Title: Cricetulus griseus I79_015996 Serine/threonine-protein phosphatase 2A 55 kDa regulatory subunit B

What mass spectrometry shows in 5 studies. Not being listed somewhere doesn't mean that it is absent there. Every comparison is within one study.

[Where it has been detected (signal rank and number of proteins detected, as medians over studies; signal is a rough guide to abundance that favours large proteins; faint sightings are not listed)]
CHO-K1 cells  #840 of 4400 (3 studies, 520 to 880)
V79 cells  #660 of 2200 (1 study)
CHO-K1GS cells  #1900 of 4700 (1 study)

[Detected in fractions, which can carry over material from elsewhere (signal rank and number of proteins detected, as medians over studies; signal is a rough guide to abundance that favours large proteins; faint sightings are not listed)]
CHO cells, subcellular fractions pooled  #1200 of 4600 (1 study)